glrK, Sensor histidine kinase GlrK in Escherichia coli

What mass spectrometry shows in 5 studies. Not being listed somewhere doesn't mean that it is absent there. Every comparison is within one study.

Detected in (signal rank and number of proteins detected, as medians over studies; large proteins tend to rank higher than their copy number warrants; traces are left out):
* cultured cells [#1200 of 2400 (3 studies, 890 to 2000)]

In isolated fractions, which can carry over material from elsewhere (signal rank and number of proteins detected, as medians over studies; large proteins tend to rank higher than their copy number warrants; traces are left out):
* cultured cells, membrane vesicles, gradient fraction 4 [#380 of 2000 (1 study)]
* cultured cells, membrane vesicles, gradient fraction 5 [#420 of 2000 (1 study)]
* cultured cells, membrane vesicles, gradient fraction 3 [#380 of 1600 (1 study)]
* cultured cells, membrane vesicles, gradient fraction 6 [#500 of 2000 (1 study)]
* cultured cells, membranes [#550 of 2000 (1 study)]

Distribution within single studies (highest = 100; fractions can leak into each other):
* fractions of cultured cells: membrane vesicles, gradient fraction 4 100, membrane vesicles, gradient fraction 3 86, membrane vesicles, gradient fraction 5 84, membrane vesicles, gradient fraction 6 64, down to membrane vesicles 35

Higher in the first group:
* nitroxoline-resistant mutant M7 vs wild type [Escherichia coli ATCC 25922 grown to early stationary phase in Mueller-Hinton broth]: 2-fold (n=4)